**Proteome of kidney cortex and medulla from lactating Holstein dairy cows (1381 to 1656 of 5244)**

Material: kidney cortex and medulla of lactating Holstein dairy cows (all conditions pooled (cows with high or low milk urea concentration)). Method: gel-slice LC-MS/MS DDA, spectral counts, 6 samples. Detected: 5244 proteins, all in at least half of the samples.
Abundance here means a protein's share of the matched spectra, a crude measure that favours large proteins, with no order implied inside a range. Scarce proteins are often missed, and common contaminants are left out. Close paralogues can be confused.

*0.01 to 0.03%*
Elongation factor 1-alpha (A0AAA9SJW2)
Alanyl-tRNA editing protein Aarsd1 (AARSD1)
Adipocyte enhancer-binding protein 1 (AEBP1)
1-acylglycerol-3-phosphate O-acyltransferase 3 (AGPAT3)
Angiotensinogen (AGT)
Activator of 90 kDa heat shock protein ATPase homolog 1 (AHSA1)
Aminoacyl tRNA synthetase complex interacting multifunctional protein 1 (AIMP1)
A-kinase anchoring protein 9 (AKAP9)
CD166 antigen (ALCAM)
Rabankyrin-5 (ANKFY1)
Annexin A11 (ANXA11)
MICOS complex subunit MIC26 (APOO)
DCC-interacting protein 13-beta (APPL2)
ADP-ribosylation factor 6 (ARF6)
Rho GTPase activating protein 1 (ARHGAP1)
Rho GDP-dissociation inhibitor 2 (ARHGDIB)
Rho guanine nucleotide exchange factor 16 (ARHGEF16)
Rho guanine nucleotide exchange factor 4 (ARHGEF4)
ADP-ribosylation factor-like protein 3 (ARL3)
Actin-related protein 2/3 complex subunit 3 (ARPC3)
Actin-related protein 2/3 complex subunit 5 (ARPC5)
Arsenite methyltransferase (AS3MT)
Acid ceramidase (ASAH1)
Polyamine-transporting ATPase 13A3 (ATP13A3)
ATP synthase F(1) complex subunit delta, mitochondrial (ATP5F1D)
ATP synthase F(0) complex subunit k, mitochondrial (ATP5MK)
Histidine-rich glycoprotein (BTHRG)
Complement component C7 (C7)
Carbonic anhydrase (CA12)
Calcyclin-binding protein (CACYBP)
Multifunctional protein CAD (CAD)
Calcium/calmodulin-dependent protein kinase type II subunit delta (CAMK2D)
Macrophage-capping protein (CAPG)
F-actin-capping protein subunit alpha-2 (CAPZA2)
Sedoheptulokinase (CARKL)
Cysteine--tRNA ligase, mitochondrial (CARS2)
Caveolin-1 (CAV1)
PAT complex subunit CCDC47 (CCDC47)
Complement factor D (CFD)
Complement factor H (CFH)
Complement factor I (CFI)
Clathrin light chain B (CLTB)
Clusterin (CLU)
Calponin-2 (CNN2)
Coatomer subunit epsilon (COPE)
COP9 signalosome complex subunit 5 (COPS5)
Coronin-1A (CORO1A)
Coronin (CORO1B)
Coronin-7 (CORO7)
ferroxidase (CP)
Crk-like protein (CRKL)
Ketimine reductase mu-crystallin (CRYM)
Alpha-S2-casein (CSN1S2)
Beta-casein (CSN2)
Casein kinase II subunit alpha (CSNK2A1)
CTP synthase 2 (CTPS2)
Cullin-1 (CUL1)
Cullin-5 (CUL5)
Protein CutA (CUTA)
NADH-cytochrome b5 reductase 1 (CYB5R1)
D-amino acid oxidase (DAO)
Small ribosomal subunit protein mS29 (DAP3)
Aspartate--tRNA ligase, mitochondrial (DARS2)
Putative hydrolase DDAH2 (DDAH2)
RNA helicase (DDX3Y)
DnaJ homolog subfamily A member 2 (DNAJA2)
Dedicator of cytokinesis 1 (DOCK1)
Dynein light intermediate chain (DYNC1LI1)
Small ribosomal subunit protein uS12 (E1B8G4)
116 kDa U5 small nuclear ribonucleoprotein component (EFTUD2)
Eukaryotic translation initiation factor 2A (EIF2A)
Eukaryotic translation initiation factor 3 subunit F (EIF3F)
Eukaryotic translation initiation factor 3 subunit H (EIF3H)
Eukaryotic translation initiation factor 6 (EIF6)
Engulfment and cell motility 1 (ELMO1)
EMD protein (EMD)
EMAP like 2 (EML2)
EPM2A interacting protein 1 (EPM2AIP1)
Epsin 1 (EPN1)
Endoplasmic reticulum-Golgi intermediate compartment protein (ERGIC1)
Endoplasmic reticulum metallopeptidase 1 (ERMP1)
Extended synaptotagmin-2 (ESYT2)
RNA-directed DNA polymerase (EXOC3L2)
Prothrombin (F2)
Protein FAM151A (FAM151A)
Protein FAM162A (FAM162A)
Family with sequence similarity 98 member B (FAM98B)
Fibulin-1 (FBLN1)
Mitochondrial fission 1 protein (FIS1)
peptidylprolyl isomerase (FKBP5)
Focadhesin (FOCAD)
Fascin (FSCN1)
Cyclin-G-associated kinase (GAK)
Guanine deaminase (GDA)
Beta-galactosidase (GLB1)
glutaminase (GLS)
GDP-mannose 4,6 dehydratase (GMDS)
Mannose-1-phosphate guanylyltransferase catalytic subunit beta (GMPPB)
GMP synthase [glutamine-hydrolyzing] (GMPS)
Guanine nucleotide-binding protein G(i) subunit alpha-2 (GNAI2)
N-acetylglucosamine-6-sulfatase (GNS)
Glypican 4 (GPC4)
Glycerol-3-phosphate dehydrogenase, mitochondrial (GPD2)
Phospholipid hydroperoxide glutathione peroxidase (GPX4)
Histocompatibility minor 13 (HM13)
(3R)-3-hydroxyacyl-CoA dehydrogenase (HSD17B8)
Basement membrane-specific heparan sulfate proteoglycan core protein (HSPG2)
Serine protease HTRA2, mitochondrial (HTRA2)
Importin 9 (IPO9)
Inositol-3-phosphate synthase 1 (ISYNA1)
Integrin alpha-3 (ITGA3)
Neural cell adhesion molecule L1 (L1CAM)
Laminin subunit beta-1 (LAMB1)
leucine--tRNA ligase (LARS2)
Galectin-1 (LGALS1)
Phospholysine phosphohistidine inorganic pyrophosphate phosphatase (LHPP)
LIM domain and actin binding 1 (LIMA1)
Protein lin-7 homolog C (LIN7C)
LMAN2 protein (LMAN2)
Leucyl-cystinyl aminopeptidase (LNPEP)
Tropomyosin alpha-3 chain (LOC104970173)
Multidrug resistance-associated protein 4 (LOC515333)
AIG1-type G domain-containing protein (LOC768255)
Lymphocyte antigen 75 (LY75)
Lysozyme C-2 (LYZ2)
alpha-mannosidase (MAN2C1)
Methionine adenosyltransferase 2 subunit beta (MAT2B)
Methyltransferase-like 26 (METTL26)
Odorant-binding protein-like (MGC151921)
Microsomal glutathione S-transferase 1 (MGST1)
Melanoma inhibitory activity protein 2 (MIA2)
Calcium uptake protein 1, mitochondrial (MICU1)
MISP family member 3 (MISP3)
Malectin (MLEC)
MMAA protein (MMAA)
Mannosyl-oligosaccharide glucosidase (MOGS)
ATP synthase F(0) complex subunit a (MT-ATP6)
Microsomal triglyceride transfer protein large subunit (MTTP)
Myosin heavy chain 14 (MYH14)
Unconventional myosin-XVIIIa (MYO18A)
Unconventional myosin-Vb (MYO5B)
Nucleosome assembly protein 1-like 4 (NAP1L4)
NBAS subunit of NRZ tethering complex (NBAS)
Neutral cholesterol ester hydrolase 1 (NCEH1)
BOS complex subunit NCLN (NCLN)
NADH dehydrogenase [ubiquinone] 1 beta subcomplex subunit 11, mitochondrial (NDUFB11)
NADH dehydrogenase [ubiquinone] 1 beta subcomplex subunit 4 (NDUFB4)
NADH dehydrogenase [ubiquinone] iron-sulfur protein 6, mitochondrial (NDUFS6)
NADH dehydrogenase [ubiquinone] iron-sulfur protein 8, mitochondrial (NDUFS8)
Nipsnap homolog 3A (C. elegans) (NIPSNAP3A)
Deaminated glutathione amidase (NIT1)
Neurolysin, mitochondrial (NLN)
Nucleobindin-1 (NUCB1)
Nudix hydrolase 5 (NUDT5)
Nuclear pore complex protein Nup155 (NUP155)
Nucleoporin 205 (NUP205)
Oxysterol-binding protein (OSBPL1A)
Platelet-activating factor acetylhydrolase IB subunit alpha1 (PAFAH1B3)
4'-phosphopantetheine phosphatase (PANK4)
Poly(rC) binding protein 2 (PCBP2)
Pyridoxal-dependent decarboxylase domain-containing protein 1 (PDXDC1)
Platelet endothelial cell adhesion molecule (PECAM-1)
Phosphoacetylglucosamine mutase (PGM3)
Glycerol-3-phosphate phosphatase (PGP)
14 kDa phosphohistidine phosphatase (PHPT1)
Phosphatidylinositol transfer protein beta isoform (PITPNB)
Cytosolic phospholipase A2 (PLA2G4A)
Xaa-Arg dipeptidase (PM20D2)
Mitochondrial-processing peptidase subunit beta (PMPCB)
Periplakin (PPL)
Protein phosphatase 1F (PPM1F)
Serine/threonine-protein phosphatase 2A catalytic subunit beta isoform (PPP2CB)
Peroxiredoxin-4 (PRDX4)
cAMP-dependent protein kinase type II-beta regulatory subunit (PRKAR2B)
Protein kinase C alpha type (PRKCA)
Prosaposin (PSAP)
Proteasome subunit beta type-7 (PSMB7)
26S proteasome non-ATPase regulatory subunit 14 (PSMD14)
26S proteasome non-ATPase regulatory subunit 4 (PSMD4)
Small ribosomal subunit protein mS39 (PTCD3)
Dipeptidyl peptidase 1 (Q864S1)
Rab11 family-interacting protein 5 (RAB11FIP5)
Ras-related protein Rab-5A (RAB5A)
UV excision repair protein RAD23 homolog A (RAD23A)
UV excision repair protein RAD23 homolog B (RAD23B)
RNA-binding protein 4 (RBM4)
NADP-retinol dehydrogenase (RDH11)
Regucalcin (RGN)
Regulator of microtubule dynamics protein 3 (RMDN3)
Large ribosomal subunit protein uL24 (RPL26)
Large ribosomal subunit protein eL28 (RPL28)
Large ribosomal subunit protein eL31 (RPL31)
Large ribosomal subunit protein uL2 (RPL8)
Small ribosomal subunit protein uS17 (RPS11)
Small ribosomal subunit protein uS11 (RPS14)
Small ribosomal subunit protein eS17 (RPS17)
SUMO-activating enzyme subunit 1 (SAE1)
Ribosome maturation protein SBDS (SBDS)
Scavenger receptor class B member 2 (SCARB2)
Protein SCO1 homolog, mitochondrial (SCO1)
Carboxypeptidase (SCPEP1)
Secernin-1 (SCRN1)
Secernin-3 (SCRN3)
Succinate dehydrogenase cytochrome b560 subunit, mitochondrial (SDHC)
Epimerase family protein SDR39U1 (SDR39U1)
Protein transport protein sec16 (SEC16A)
Protein transport protein Sec24A (SEC24A)
SERPINE1 mRNA binding protein 1 (SERBP1)
Pigment epithelium-derived factor (SERPINF1)
Alpha-2-antiplasmin (SERPINF2)
Serpin family G member 1 (SERPING1)
Splicing factor proline and glutamine rich (SFPQ)
Endophilin-B1 (SH3GLB1)
Endophilin-B2 (SH3GLB2)
NAD-dependent protein deacetylase (SIRT3)
Superkiller complex protein 3 (SKIC3)
S-phase kinase-associated protein 1 (SKP1)
Solute carrier family 15 member 2 (SLC15A2)
Solute carrier family 16 member 3 (SLC16A3)
SLC22A10 protein (SLC22A10)
Organic cation transporter-like protein 2 (SLC22A18)
long-chain-fatty-acid--CoA ligase (SLC27A5)
Solute carrier family 2, facilitated glucose transporter member 5 (SLC2A5)
Multidrug and toxin extrusion protein (SLC47A2)
Sodium/calcium exchanger 1 (SLC8A1)
Signal peptidase complex subunit 2 (SPCS2)
Secreted phosphoprotein 24 (SPP2)
SPRY domain-containing protein 4 (SPRYD4)
Serine palmitoyltransferase 1 (SPTLC1)
Tyrosine-protein kinase (SRC)
Signal recognition particle subunit SRP54 (SRP54)
Serrate RNA effector molecule homolog (SRRT)
Single-stranded DNA-binding protein, mitochondrial (SSBP1)
Translocon-associated protein subunit delta (SSR4)
Serine/threonine-protein kinase 24 (STK24)
Dolichyl-diphosphooligosaccharide--protein glycosyltransferase subunit STT3B (STT3B)
E3 ubiquitin-protein ligase CHIP (STUB1)
Syntaxin-binding protein 3 (STXBP3)
Succinyl-CoA:glutarate CoA-transferase (SUGCT)
Protein SGT1 homolog (SUGT1)
SURF1-like protein (SURF1)
Synaptotagmin binding cytoplasmic RNA interacting protein (SYNCRIP)
TAR DNA-binding protein 43 (TARDBP)
Probable threonine--tRNA ligase, cytoplasmic (TARSL1)
TBC1 domain family member 13 (TBC1D13)
TBC1 domain family member 24 (TBC1D24)
Elongin-B (TCEB2)
Transferrin receptor protein 1 (TFRC)
Transforming growth factor-beta-induced protein ig-h3 (TGFBI)
Threonine aldolase 1 (THA1)
Thrombospondin-1 (THBS1)
Tubulointerstitial nephritis antigen (TINAG)
Tensin 3 (TNS3)
Toll-interacting protein (TOLLIP)
TPD52 like 2 (TPD52L2)
Thiopurine S-methyltransferase (TPMT)
Trafficking protein particle complex subunit 8 (TRAPPC8)
Translin (TSN)
Tubulin beta chain (TUBB2A)
UDP-N-acetylglucosamine pyrophosphorylase 1 like 1 (UAP1L1)
Ubiquitin conjugation factor E4 A (UBE4A)
Ubiquitin conjugation factor E4 (UBE4B)
Protein unc-45 homolog A (UNC45A)
Ubiquitin carboxyl-terminal hydrolase 15 (USP15)
Ubiquitin carboxyl-terminal hydrolase 24 (USP24)
Protein VAC14 homolog (VAC14)
Vitamin K epoxide reductase complex subunit 1 (VKORC1)
Vacuolar protein sorting 13 homolog A (VPS13A)
Vacuolar protein-sorting-associated protein 25 (VPS25)
Vacuolar protein-sorting-associated protein 36 (VPS36)
WASH complex subunit 1 (WASHC1)
WD repeat and FYVE domain-containing protein 1 (WDFY1)
WD repeat-containing protein 81 (WDR81)
WD repeat-containing protein 91 (WDR91)
CAAX prenyl protease (ZMPSTE24)
Zyxin (ZYX)